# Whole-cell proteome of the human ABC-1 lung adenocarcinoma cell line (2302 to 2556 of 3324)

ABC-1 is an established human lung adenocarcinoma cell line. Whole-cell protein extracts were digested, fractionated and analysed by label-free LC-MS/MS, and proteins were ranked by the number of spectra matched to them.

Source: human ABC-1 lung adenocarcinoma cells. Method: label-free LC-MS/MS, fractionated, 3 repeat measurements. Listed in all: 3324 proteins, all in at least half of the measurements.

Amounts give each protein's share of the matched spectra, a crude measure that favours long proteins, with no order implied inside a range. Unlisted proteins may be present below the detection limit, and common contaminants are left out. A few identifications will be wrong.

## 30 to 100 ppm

| gene | name |
| --- | --- |
| ABI1 | Abl interactor 1 |
| ACADM | Medium-chain specific acyl-CoA dehydrogenase, mitochondrial |
| ACIN1 | Apoptotic chromatin condensation inducer in the nucleus |
| ACOT13 | Acyl-coenzyme A thioesterase 13 |
| ACP2 | Lysosomal acid phosphatase |
| AGRN | Agrin |
| ALG5 | Dolichyl-phosphate beta-glucosyltransferase |
| ALPG | Alkaline phosphatase, germ cell type |
| AP3S2 | AP-3 complex subunit sigma-2 |
| ARFGEF2 | Brefeldin A-inhibited guanine nucleotide-exchange protein 2 |
| ARFIP2 | Arfaptin-2 |
| ARHGAP18 | Rho GTPase-activating protein 18 |
| ARHGEF16 | Rho guanine nucleotide exchange factor 16 |
| ARL8A | ADP-ribosylation factor-like protein 8A |
| ASCC2 | Activating signal cointegrator 1 complex subunit 2 |
| ATG5 | Autophagy protein 5 |
| ATP6AP2 | Renin receptor |
| ATP6V1G1 | V-type proton ATPase subunit G 1 |
| ATXN10 | Ataxin-10 |
| B4GALT1 | Beta-1,4-galactosyltransferase 1 |
| BCL7C | B-cell CLL/lymphoma 7 protein family member C |
| BECN1 | Beclin-1 |
| BIRC6 | Dual E2 ubiquitin-conjugating enzyme/E3 ubiquitin-protein ligase BIRC6 |
| BLOC1S4 | Biogenesis of lysosome-related organelles complex 1 subunit 4 |
| BNIP1 | Vesicle transport protein SEC20 |
| BOD1 | Biorientation of chromosomes in cell division protein 1 |
| BRD2 | Bromodomain-containing protein 2 |
| C6orf132 | Uncharacterized protein C6orf132 |
| CASP7 | Caspase-7 |
| CC2D1B | Coiled-coil and C2 domain-containing protein 1B |
| CDC42BPG | Serine/threonine-protein kinase MRCK gamma |
| CGGBP1 | CGG triplet repeat-binding protein 1 |
| CLDN3 | Claudin-3 |
| CMTM6 | CKLF-like MARVEL transmembrane domain-containing protein 6 |
| CNPY3 | Protein canopy homolog 3 |
| CORO7 | Coronin-7 |
| COX6C | Cytochrome c oxidase subunit 6C |
| CREB1 | Cyclic AMP-responsive element-binding protein 1 |
| CSTF1 | Cleavage stimulation factor subunit 1 |
| CTBP1 | C-terminal-binding protein 1 |
| CUL2 | Cullin-2 |
| CYBC1 | Cytochrome b-245 chaperone 1 |
| DAGLB | Diacylglycerol lipase-beta |
| DCUN1D1 | DCN1-like protein 1 |
| DDX39A | ATP-dependent RNA helicase DDX39A |
| DDX42 | ATP-dependent RNA helicase DDX42 |
| DNAJB2 | DnaJ homolog subfamily B member 2 |
| DNAJB9 | DnaJ homolog subfamily B member 9 |
| DNMT1 | DNA (cytosine-5)-methyltransferase 1 |
| DNPEP | Aspartyl aminopeptidase |
| DOHH | Deoxyhypusine hydroxylase |
| EARS2 | Nondiscriminating glutamyl-tRNA synthetase EARS2, mitochondrial |
| EDF1 | Endothelial differentiation-related factor 1 |
| EEF1A2 | Elongation factor 1-alpha 2 |
| EIF2B5 | Translation initiation factor eIF2B subunit epsilon |
| EIF4A2 | Eukaryotic initiation factor 4A-II |
| ELOB | Elongin-B |
| EMC4 | ER membrane protein complex subunit 4 |
| EPB41L3 | Band 4.1-like protein 3 |
| ERBIN | Erbin |
| ERLIN2 | Erlin-2 |
| ESRP2 | Epithelial splicing regulatory protein 2 |
| EXOSC1 | Exosome complex component CSL4 |
| EXOSC2 | Exosome complex component RRP4 |
| FADD | FAS-associated death domain protein |
| FAM107B | Protein FAM107B |
| FAM168A | Protein FAM168A |
| FAU | Ubiquitin-like FUBI-ribosomal protein eS30 fusion protein |
| FDXR | NADPH:adrenodoxin oxidoreductase, mitochondrial |
| FMR1 | Fragile X messenger ribonucleoprotein 1 |
| FUT3 | 3-galactosyl-N-acetylglucosaminide 4-alpha-L-fucosyltransferase FUT3 |
| GALNT7 | N-acetylgalactosaminyltransferase 7 |
| GLUL | Glutamine synthetase |
| GNG10 | Guanine nucleotide-binding protein G(I)/G(S)/G(O) subunit gamma-10 |
| GOLPH3L | Golgi phosphoprotein 3-like |
| GPC4 | Glypican-4 |
| GPD1L | Glycerol-3-phosphate dehydrogenase 1-like protein |
| GPX4 | Phospholipid hydroperoxide glutathione peroxidase GPX4 |
| HIKESHI | Protein Hikeshi |
| HK2 | Hexokinase-2 |
| HMBS | Porphobilinogen deaminase |
| HMG20B | SWI/SNF-related matrix-associated actin-dependent regulator of chromatin subfamily E member 1-related |
| HMOX1 | Heme oxygenase 1 |
| HOOK3 | Protein Hook homolog 3 |
| HS1BP3 | HCLS1-binding protein 3 |
| HSDL2 | Hydroxysteroid dehydrogenase-like protein 2 |
| HSPA14 | Heat shock 70 kDa protein 14 |
| HSPG2 | Basement membrane-specific heparan sulfate proteoglycan core protein |
| HYI | Putative hydroxypyruvate isomerase |
| IPO4 | Importin-4 |
| IST1 | IST1 homolog |
| ISYNA1 | Inositol-3-phosphate synthase 1 |
| KDM3B | Lysine-specific demethylase 3B |
| KPNA4 | Importin subunit alpha-3 |
| L3HYPDH | Trans-3-hydroxy-L-proline dehydratase |
| LARP4B | La-related protein 4B |
| LIG3 | DNA ligase 3 |
| LSM14A | Protein LSM14 homolog A |
| LSM4 | U6 snRNA-associated Sm-like protein LSm4 |
| LYRM4 | LYR motif-containing protein 4 |
| MAGI3 | Membrane-associated guanylate kinase, WW and PDZ domain-containing protein 3 |
| MAIP1 | m-AAA protease-interacting protein 1, mitochondrial |
| MALSU1 | Mitochondrial assembly of ribosomal large subunit protein 1 |
| MAP1S | Microtubule-associated protein 1S |
| MBNL1 | Muscleblind-like protein 1 |
| MBP | Myelin basic protein |
| MECR | Enoyl-[acyl-carrier-protein] reductase, mitochondrial |
| MED30 | Mediator of RNA polymerase II transcription subunit 30 |
| METTL1 | tRNA (guanine-N(7)-)-methyltransferase |
| MGLL | Monoglyceride lipase |
| MGST2 | Microsomal glutathione S-transferase 2 |
| MLF2 | Myeloid leukemia factor 2 |
| MOCS2 | Molybdopterin synthase catalytic subunit |
| MORF4L2 | Mortality factor 4-like protein 2 |
| MPG | DNA-3-methyladenine glycosylase |
| MRPL10 | Large ribosomal subunit protein uL10m |
| MRPL47 | Large ribosomal subunit protein uL29m |
| MRPL49 | Large ribosomal subunit protein mL49 |
| MRPL50 | Large ribosomal subunit protein mL50 |
| MRPS33 | Small ribosomal subunit protein mS33 |
| MSLN | Mesothelin |
| MSTO1 | Protein misato homolog 1 |
| MUC19 | Mucin-19 |
| MVB12A | Multivesicular body subunit 12A |
| MYADM | Myeloid-associated differentiation marker |
| MZT2B | Mitotic-spindle organizing protein 2B |
| NAA35 | N-alpha-acetyltransferase 35, NatC auxiliary subunit |
| NBAS | NBAS subunit of NRZ tethering complex |
| NCOA6 | Nuclear receptor coactivator 6 |
| NDUFB3 | NADH dehydrogenase [ubiquinone] 1 beta subcomplex subunit 3 |
| NDUFB6 | NADH dehydrogenase [ubiquinone] 1 beta subcomplex subunit 6 |
| NDUFS4 | NADH dehydrogenase [ubiquinone] iron-sulfur protein 4, mitochondrial |
| NIF3L1 | NIF3-like protein 1 |
| NIPSNAP3A | Protein NipSnap homolog 3A |
| NME3 | Nucleoside diphosphate kinase 3 |
| NME6 | Nucleoside diphosphate kinase 6 |
| NMES1 | Normal mucosa of esophagus-specific gene 1 protein |
| NOA1 | Nitric oxide-associated protein 1 |
| NT5C | 5'(3')-deoxyribonucleotidase, cytosolic type |
| NTHL1 | Endonuclease III-like protein 1 |
| NUCKS1 | Nuclear ubiquitous casein and cyclin-dependent kinase substrate 1 |
| NUDT1 | Oxidized purine nucleoside triphosphate hydrolase |
| NUDT3 | Diphosphoinositol polyphosphate phosphohydrolase 1 |
| NUDT4 | Diphosphoinositol polyphosphate phosphohydrolase 2 |
| NUP155 | Nuclear pore complex protein Nup155 |
| NUP210 | Nuclear pore membrane glycoprotein 210 |
| NUP58 | Nucleoporin p58/p45 |
| NUP98 | Nuclear pore complex protein Nup98-Nup96 |
| NUSAP1 | Nucleolar and spindle-associated protein 1 |
| NXN | Nucleoredoxin |
| OCIAD2 | OCIA domain-containing protein 2 |
| OSBP | Oxysterol-binding protein 1 |
| OXCT1 | Succinyl-CoA:3-ketoacid coenzyme A transferase 1, mitochondrial |
| PAM16 | Mitochondrial import inner membrane translocase subunit TIM16 |
| PCBD1 | Pterin-4-alpha-carbinolamine dehydratase |
| PCYT1A | Choline-phosphate cytidylyltransferase A |
| PDCD4 | Programmed cell death protein 4 |
| PDLIM7 | PDZ and LIM domain protein 7 |
| PELP1 | Proline-, glutamic acid- and leucine-rich protein 1 |
| PFDN1 | Prefoldin subunit 1 |
| PIH1D1 | PIH1 domain-containing protein 1 |
| PLOD1 | Procollagen-lysine,2-oxoglutarate 5-dioxygenase 1 |
| PM20D2 | Xaa-Arg dipeptidase |
| PMPCB | Mitochondrial-processing peptidase subunit beta |
| POFUT1 | GDP-fucose protein O-fucosyltransferase 1 |
| POLE3 | DNA polymerase epsilon subunit 3 |
| POLR1A | DNA-directed RNA polymerase I subunit RPA1 |
| PPIC | Peptidyl-prolyl cis-trans isomerase C |
| PPID | Peptidyl-prolyl cis-trans isomerase D |
| PPIH | Peptidyl-prolyl cis-trans isomerase H |
| PPP1R13L | RelA-associated inhibitor |
| PRPF4 | U4/U6 small nuclear ribonucleoprotein Prp4 |
| PSAP | Prosaposin |
| PSIP1 | PC4 and SFRS1-interacting protein |
| PSME3IP1 | PSME3-interacting protein |
| PSME4 | Proteasome activator complex subunit 4 |
| PTER | N-acetyltaurine hydrolase |
| PTK7 | Inactive tyrosine-protein kinase 7 |
| PUS1 | Pseudouridylate synthase 1 homolog |
| RAB34 | Ras-related protein Rab-34 |
| RAB38 | Ras-related protein Rab-38 |
| RAE1 | mRNA export factor RAE1 |
| RBM22 | Pre-mRNA-splicing factor RBM22 |
| RBM28 | RNA-binding protein 28 |
| RBM39 | RNA-binding protein 39 |
| RIDA | 2-iminobutanoate/2-iminopropanoate deaminase |
| RINT1 | RAD50-interacting protein 1 |
| RPL31 | Large ribosomal subunit protein eL31 |
| RPP30 | Ribonuclease P protein subunit p30 |
| RPS17 | Small ribosomal subunit protein eS17 |
| RRM2 | Ribonucleoside-diphosphate reductase subunit M2 |
| RRP1B | Ribosomal RNA processing protein 1 homolog B |
| SAMD9 | Sterile alpha motif domain-containing protein 9 |
| SAP18 | Histone deacetylase complex subunit SAP18 |
| SCIN | Scinderin |
| SDF2 | Stromal cell-derived factor 2 |
| SDHAF4 | Succinate dehydrogenase assembly factor 4, mitochondrial |
| SEC23B | Protein transport protein Sec23B |
| SEL1L | Protein sel-1 homolog 1 |
| SELENOH | Selenoprotein H |
| SH3BP1 | SH3 domain-binding protein 1 |
| SIPA1L1 | Signal-induced proliferation-associated 1-like protein 1 |
| SKIC8 | Superkiller complex protein 8 |
| SLC35A4 | SLC35A4 upstream open reading frame protein |
| SLC44A2 | Choline transporter-like protein 2 |
| SNF8 | Vacuolar-sorting protein SNF8 |
| SNRPC | U1 small nuclear ribonucleoprotein C |
| SNRPF | Small nuclear ribonucleoprotein F |
| SNX27 | Sorting nexin-27 |
| SRPK1 | SRSF protein kinase 1 |
| SSNA1 | Microtubule nucleation factor SSNA1 |
| SSU72 | RNA polymerase II subunit A C-terminal domain phosphatase SSU72 |
| STAG2 | Cohesin subunit SA-2 |
| STAM | Signal transducing adapter molecule 1 |
| STAU2 | Double-stranded RNA-binding protein Staufen homolog 2 |
| STX10 | Syntaxin-10 |
| STX16 | Syntaxin-16 |
| TBRG4 | FAST kinase domain-containing protein 4 |
| THOC3 | THO complex subunit 3 |
| TIGAR | Fructose-2,6-bisphosphatase TIGAR |
| TIMM10 | Mitochondrial import inner membrane translocase subunit Tim10 |
| TIMM44 | Mitochondrial import inner membrane translocase subunit TIM44 |
| TIMM9 | Mitochondrial import inner membrane translocase subunit Tim9 |
| TM9SF3 | Transmembrane 9 superfamily member 3 |
| TMEM192 | Transmembrane protein 192 |
| TMEM238 | Transmembrane protein 238 |
| TNPO2 | Transportin-2 |
| TOR1A | Torsin-1A |
| TRA2A | Transformer-2 protein homolog alpha |
| TRIM56 | E3 ubiquitin-protein ligase TRIM56 |
| TRIO | Triple functional domain protein |
| TRMT6 | tRNA (adenine(58)-N(1))-methyltransferase non-catalytic subunit TRM6 |
| UAP1 | UDP-N-acetylhexosamine pyrophosphorylase |
| UBA3 | NEDD8-activating enzyme E1 catalytic subunit |
| UBE2I | SUMO-conjugating enzyme UBC9 |
| UBE2T | Ubiquitin-conjugating enzyme E2 T |
| UBE3A | Ubiquitin-protein ligase E3A |
| UPK3BL1 | Uroplakin-3b-like protein 1 |
| UROD | Uroporphyrinogen decarboxylase |
| USP47 | Ubiquitin carboxyl-terminal hydrolase 47 |
| VAMP8 | Vesicle-associated membrane protein 8 |
| VGLL1 | Transcription cofactor vestigial-like protein 1 |
| VMA12 | Vacuolar ATPase assembly protein VMA12 |
| VMA22 | Vacuolar ATPase assembly protein VMA22 |
| VPS53 | Vacuolar protein sorting-associated protein 53 homolog |
| VTI1A | Vesicle transport through interaction with t-SNAREs homolog 1A |
| WASHC3 | WASH complex subunit 3 |
| WDR43 | WD repeat-containing protein 43 |
| WDR77 | Methylosome protein WDR77 |
| WDR82 | WD repeat-containing protein 82 |
| WIPF2 | WAS/WASL-interacting protein family member 2 |
| WRNIP1 | ATPase WRNIP1 |
| WTAP | Pre-mRNA-splicing regulator WTAP |
| XPO5 | Exportin-5 |
| YIPF3 | Protein YIPF3 |